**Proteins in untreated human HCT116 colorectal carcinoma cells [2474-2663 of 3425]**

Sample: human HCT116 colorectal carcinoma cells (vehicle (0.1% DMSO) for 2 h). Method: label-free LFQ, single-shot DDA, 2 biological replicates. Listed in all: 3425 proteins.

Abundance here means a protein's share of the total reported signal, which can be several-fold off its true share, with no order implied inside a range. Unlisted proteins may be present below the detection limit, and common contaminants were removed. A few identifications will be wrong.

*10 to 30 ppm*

| Gene name | Accession | Name |
| --- | --- | --- |
| AAGAB | Q6PD74 | Alpha- and gamma-adaptin-binding protein p34 |
| ACAD8 | Q9UKU7 | Isobutyryl-CoA dehydrogenase, mitochondrial |
| ADAM10 | O14672 | Disintegrin and metalloproteinase domain-containing protein 10 |
| ADAM9 | Q13443 | Disintegrin and metalloproteinase domain-containing protein 9 |
| ADGRE5 | P48960 | Adhesion G protein-coupled receptor E5 |
| ALDH4A1 | P30038 | Delta-1-pyrroline-5-carboxylate dehydrogenase, mitochondrial |
| ANKRD40 | Q6AI12 | Ankyrin repeat domain-containing protein 40 |
| APOO | Q9BUR5 | MICOS complex subunit MIC26 |
| APPL1 | Q9UKG1 | DCC-interacting protein 13-alpha |
| ARIH2 | O95376 | E3 ubiquitin-protein ligase ARIH2 |
| ARL2BP | Q9Y2Y0 | ADP-ribosylation factor-like protein 2-binding protein |
| ARPC1A | Q92747 | Actin-related protein 2/3 complex subunit 1A |
| ARPP19 | P56211 | cAMP-regulated phosphoprotein 19 |
| ARRB2 | P32121 | Beta-arrestin-2 |
| ASCC1 | Q8N9N2 | Activating signal cointegrator 1 complex subunit 1 |
| ASF1B | Q9NVP2 | Histone chaperone ASF1B |
| ATG5 | Q9H1Y0 | Autophagy protein 5 |
| ATP6V1H | Q9UI12 | V-type proton ATPase subunit H |
| BIRC6 | Q9NR09 | Dual E2 ubiquitin-conjugating enzyme/E3 ubiquitin-protein ligase BIRC6 |
| BOLA3 | Q53S33 | BolA-like protein 3 |
| BUD13 | Q9BRD0 | BUD13 homolog |
| C5orf22 | Q49AR2 | UPF0489 protein C5orf22 |
| CALB2 | P22676 | Calretinin |
| CC2D1A | Q6P1N0 | Coiled-coil and C2 domain-containing protein 1A |
| CCDC12 | Q8WUD4 | Coiled-coil domain-containing protein 12 |
| CDC27 | P30260 | Cell division cycle protein 27 homolog |
| CDC34 | P49427 | Ubiquitin-conjugating enzyme E2 R1 |
| CDC40 | O60508 | Pre-mRNA-processing factor 17 |
| CDK5 | Q00535 | Cyclin-dependent kinase 5 |
| CHCHD5 | Q9BSY4 | Coiled-coil-helix-coiled-coil-helix domain-containing protein 5 |
| CHD1 | O14646 | Chromodomain-helicase-DNA-binding protein 1 |
| CHEK1 | O14757 | Serine/threonine-protein kinase Chk1 |
| CMTR1 | Q8N1G2 | Cap-specific mRNA (nucleoside-2'-O-)-methyltransferase 1 |
| COG1 | Q8WTW3 | Conserved oligomeric Golgi complex subunit 1 |
| COG4 | Q9H9E3 | Conserved oligomeric Golgi complex subunit 4 |
| COIL | P38432 | Coilin |
| COQ9 | O75208 | Ubiquinone biosynthesis protein COQ9, mitochondrial |
| CPSF4 | O95639 | Cleavage and polyadenylation specificity factor subunit 4 |
| CPVL | Q9H3G5 | Probable serine carboxypeptidase CPVL |
| CTDP1 | Q9Y5B0 | RNA polymerase II subunit A C-terminal domain phosphatase |
| CUTC | Q9NTM9 | Copper homeostasis protein cutC homolog |
| DCAF16 | Q9NXF7 | DDB1- and CUL4-associated factor 16 |
| DDX51 | Q8N8A6 | ATP-dependent RNA helicase DDX51 |
| DDX52 | Q9Y2R4 | Probable ATP-dependent RNA helicase DDX52 |
| DHRS4/DHRS4L2 | Q9BTZ2 | Dehydrogenase/reductase SDR family member 4 |
| DHRS7 | Q9Y394 | Dehydrogenase/reductase SDR family member 7 |
| DIDO1 | Q9BTC0 | Death-inducer obliterator 1 |
| DKK1/DKK2 | O94907 | Dickkopf-related protein 1 |
| DNAAF5 | Q86Y56 | Dynein axonemal assembly factor 5 |
| DSCC1 | Q9BVC3 | Sister chromatid cohesion protein DCC1 |
| DUSP3 | P51452 | Dual specificity protein phosphatase 3 |
| EDC3 | Q96F86 | Enhancer of mRNA-decapping protein 3 |
| EHMT1 | Q9H9B1 | Histone-lysine N-methyltransferase EHMT1 |
| EIF2B4 | Q9UI10 | Translation initiation factor eIF2B subunit delta |
| ERAL1 | O75616 | GTPase Era, mitochondrial |
| ERRFI1 | Q9UJM3 | ERBB receptor feedback inhibitor 1 |
| ETNK1 | Q9HBU6 | Ethanolamine kinase 1 |
| EZH2 | Q15910 | Histone-lysine N-methyltransferase EZH2 |
| FAM114A2 | Q9NRY5 | Protein FAM114A2 |
| FN1 | P02751 | Fibronectin |
| FOXK1 | P85037 | Forkhead box protein K1 |
| FOXRED1 | Q96CU9 | FAD-dependent oxidoreductase domain-containing protein 1 |
| FTH1 | P02794 | Ferritin heavy chain |
| FTO | Q9C0B1 | Alpha-ketoglutarate-dependent dioxygenase FTO |
| GBA1 | P04062 | Lysosomal acid glucosylceramidase |
| GID8 | Q9NWU2 | Glucose-induced degradation protein 8 homolog |
| GINS4 | Q9BRT9 | DNA replication complex GINS protein SLD5 |
| GLA | P06280 | Alpha-galactosidase A |
| GLMN | Q92990 | Glomulin |
| GPD1L | Q8N335 | Glycerol-3-phosphate dehydrogenase 1-like protein |
| GSTZ1 | O43708 | Maleylacetoacetate isomerase |
| GTF2E1 | P29083 | General transcription factor IIE subunit 1 |
| GTPBP1 | O00178 | GTP-binding protein 1 |
| GTPBP10 | A4D1E9 | GTP-binding protein 10 |
| HGS | O14964 | Hepatocyte growth factor-regulated tyrosine kinase substrate |
| IKBKG | Q9Y6K9 | NF-kappa-B essential modulator |
| INF2 | Q27J81 | Inverted formin-2 |
| ISY1 | Q9ULR0 | Pre-mRNA-splicing factor ISY1 homolog |
| ITPK1 | Q13572 | Inositol-tetrakisphosphate 1-kinase |
| KDM2A | Q9Y2K7 | Lysine-specific demethylase 2A |
| KIAA2013 | Q8IYS2 | Uncharacterized protein KIAA2013 |
| KLC3 | Q6P597 | Kinesin light chain 3 |
| L2HGDH | Q9H9P8 | L-2-hydroxyglutarate dehydrogenase, mitochondrial |
| LAMC1 | P11047 | Laminin subunit gamma-1 |
| LANCL2 | Q9NS86 | LanC-like protein 2 |
| LARS2 | Q15031 | Leucine--tRNA ligase, mitochondrial |
| LGALSL | Q3ZCW2 | Galectin-related protein |
| LRRC1 | Q9BTT6 | Leucine-rich repeat-containing protein 1 |
| LZTFL1 | Q9NQ48 | Leucine zipper transcription factor-like protein 1 |
| MACF1 | Q9UPN3 | Microtubule-actin cross-linking factor 1, isoforms 1/2/3/4/5 |
| MAD2L1 | Q13257 | Mitotic spindle assembly checkpoint protein MAD2A |
| MAIP1 | Q8WWC4 | m-AAA protease-interacting protein 1, mitochondrial |
| MAP1S | Q66K74 | Microtubule-associated protein 1S |
| MDC1 | Q14676 | Mediator of DNA damage checkpoint protein 1 |
| METTL13 | Q8N6R0 | eEF1A lysine and N-terminal methyltransferase |
| METTL2B/METTL2A | Q6P1Q9 | tRNA N(3)-cytidine methyltransferase METTL2B |
| MGME1 | Q9BQP7 | Mitochondrial genome maintenance exonuclease 1 |
| MKRN2 | Q9H000 | E3 ubiquitin-protein ligase makorin-2 |
| MNAT1 | P51948 | CDK-activating kinase assembly factor MAT1 |
| MOGS | Q13724 | Mannosyl-oligosaccharide glucosidase |
| MRPL32 | Q9BYC8 | Large ribosomal subunit protein bL32m |
| MRPS18A | Q9NVS2 | Large ribosomal subunit protein mL66 |
| MRPS6 | P82932 | Small ribosomal subunit protein bS6m |
| MRTFB | Q9ULH7 | Myocardin-related transcription factor B |
| MTOR | P42345 | Serine/threonine-protein kinase mTOR |
| MYO18A | Q92614 | Unconventional myosin-XVIIIa |
| NABP2 | Q9BQ15 | SOSS complex subunit B1 |
| NCAPH | Q15003 | Condensin complex subunit 2 |
| NCBP3 | Q53F19 | Nuclear cap-binding protein subunit 3 |
| NDRG2 | Q9UN36 | Protein NDRG2 |
| NDUFA13 | Q9P0J0 | NADH dehydrogenase [ubiquinone] 1 alpha subcomplex subunit 13 |
| NDUFB4 | O95168 | NADH dehydrogenase [ubiquinone] 1 beta subcomplex subunit 4 |
| NECAP1 | Q8NC96 | Adaptin ear-binding coat-associated protein 1 |
| NELFB | Q8WX92 | Negative elongation factor B |
| NHLRC2 | Q8NBF2 | NHL repeat-containing protein 2 |
| NIT1 | Q86X76 | Deaminated glutathione amidase |
| NPTN | Q9Y639 | Neuroplastin |
| NT5C | Q8TCD5 | 5'(3')-deoxyribonucleotidase, cytosolic type |
| NUDT12 | Q9BQG2 | NAD-capped RNA hydrolase NUDT12 |
| NUMB | P49757 | Protein numb homolog |
| NUP210 | Q8TEM1 | Nuclear pore membrane glycoprotein 210 |
| NUP58 | Q9BVL2 | Nucleoporin p58/p45 |
| OSBPL8 | Q9BZF1 | Oxysterol-binding protein-related protein 8 |
| OSBPL9 | Q96SU4 | Oxysterol-binding protein-related protein 9 |
| PACSIN3 | Q9UKS6 | Protein kinase C and casein kinase substrate in neurons protein 3 |
| PAK1IP1 | Q9NWT1 | p21-activated protein kinase-interacting protein 1 |
| PARVA | Q9NVD7 | Alpha-parvin |
| PAWR | Q96IZ0 | PRKC apoptosis WT1 regulator protein |
| PAXX | Q9BUH6 | Protein PAXX |
| PEX19 | P40855 | Peroxisomal biogenesis factor 19 |
| PHLDA2 | Q53GA4 | Pleckstrin homology-like domain family A member 2 |
| PINX1 | Q96BK5 | PIN2/TERF1-interacting telomerase inhibitor 1 |
| PLK1 | P53350 | Serine/threonine-protein kinase PLK1 |
| PLOD3 | O60568 | Multifunctional procollagen lysine hydroxylase and glycosyltransferase LH3 |
| POLR1B | Q9H9Y6 | DNA-directed RNA polymerase I subunit RPA2 |
| POLR1E | Q9GZS1 | DNA-directed RNA polymerase I subunit RPA49 |
| PPFIA1 | Q13136 | Liprin-alpha-1 |
| PPP2R5E | Q16537 | Serine/threonine-protein phosphatase 2A 56 kDa regulatory subunit epsilon isoform |
| PRPF39 | Q86UA1 | Pre-mRNA-processing factor 39 |
| PSMG3 | Q9BT73 | Proteasome assembly chaperone 3 |
| PSTPIP2 | Q9H939 | Proline-serine-threonine phosphatase-interacting protein 2 |
| QRSL1 | Q9H0R6 | Glutamyl-tRNA(Gln) amidotransferase subunit A, mitochondrial |
| RABL6 | Q3YEC7 | Rab-like protein 6 |
| RANBP10 | Q6VN20 | Ran-binding protein 10 |
| RB1 | P06400 | Retinoblastoma-associated protein |
| RBM34 | P42696 | RNA-binding protein 34 |
| RBP7 | Q96R05 | Retinoid-binding protein 7 |
| RCC1L | Q96I51 | RCC1-like G exchanging factor-like protein |
| RFK | Q969G6 | Riboflavin kinase |
| RIOK1 | Q9BRS2 | Serine/threonine-protein kinase RIO1 |
| RNF214 | Q8ND24 | RING finger protein 214 |
| RPRD2 | Q5VT52 | Regulation of nuclear pre-mRNA domain-containing protein 2 |
| SFSWAP | Q12872 | Splicing factor, suppressor of white-apricot homolog |
| SFXN4 | Q6P4A7 | Sideroflexin-4 |
| SH2D4A | Q9H788 | SH2 domain-containing protein 4A |
| SLC35E1 | Q96K37 | Solute carrier family 35 member E1 |
| SMAD4 | Q13485 | Mothers against decapentaplegic homolog 4 |
| SMARCAD1 | Q9H4L7 | SWI/SNF-related matrix-associated actin-dependent regulator of chromatin subfamily A containing DEAD/H box 1 |
| SMYD5 | Q6GMV2 | Protein-lysine N-trimethyltransferase SMYD5 |
| SNAPIN | O95295 | SNARE-associated protein Snapin |
| SNX27 | Q96L92 | Sorting nexin-27 |
| SPATS2 | Q86XZ4 | Spermatogenesis-associated serine-rich protein 2 |
| SPC24 | Q8NBT2 | Kinetochore protein Spc24 |
| SPRYD4 | Q8WW59 | SPRY domain-containing protein 4 |
| STX7 | O15400 | Syntaxin-7 |
| SUPV3L1 | Q8IYB8 | ATP-dependent RNA helicase SUPV3L1, mitochondrial |
| TBC1D10B | Q4KMP7 | TBC1 domain family member 10B |
| TP53I3 | Q53FA7 | Quinone oxidoreductase PIG3 |
| TRAFD1 | O14545 | TRAF-type zinc finger domain-containing protein 1 |
| TRAPPC4 | Q9Y296 | Trafficking protein particle complex subunit 4 |
| TRIAP1 | O43715 | TP53-regulated inhibitor of apoptosis 1 |
| TRIM26 | Q12899 | Tripartite motif-containing protein 26 |
| TSC22D1 | Q15714 | TSC22 domain family protein 1 |
| TSG101 | Q99816 | Tumor susceptibility gene 101 protein |
| UBFD1 | O14562 | Ubiquitin domain-containing protein UBFD1 |
| UQCC2 | Q9BRT2 | Ubiquinol-cytochrome c reductase complex assembly factor 2 |
| USP36 | Q9P275 | Ubiquitin carboxyl-terminal hydrolase 36 |
| UTP11 | Q9Y3A2 | Probable U3 small nucleolar RNA-associated protein 11 |
| UTP20 | O75691 | Small subunit processome component 20 homolog |
| VAC14 | Q08AM6 | Protein VAC14 homolog |
| VCPIP1 | Q96JH7 | Deubiquitinating protein VCPIP1 |
| VPS28 | Q9UK41 | Vacuolar protein sorting-associated protein 28 homolog |
| WASL | O00401 | Actin nucleation-promoting factor WASL |
| WDR33 | Q9C0J8 | pre-mRNA 3' end processing protein WDR33 |
| WDR48 | Q8TAF3 | WD repeat-containing protein 48 |
| WRAP53 | Q9BUR4 | Telomerase Cajal body protein 1 |
| YBEY | P58557 | Endoribonuclease YbeY |
| YME1L1 | Q96TA2 | ATP-dependent zinc metalloprotease YME1L1 |
| ZC3H7A | Q8IWR0 | Zinc finger CCCH domain-containing protein 7A |
| ZCRB1 | Q8TBF4 | Zinc finger CCHC-type and RNA-binding motif-containing protein 1 |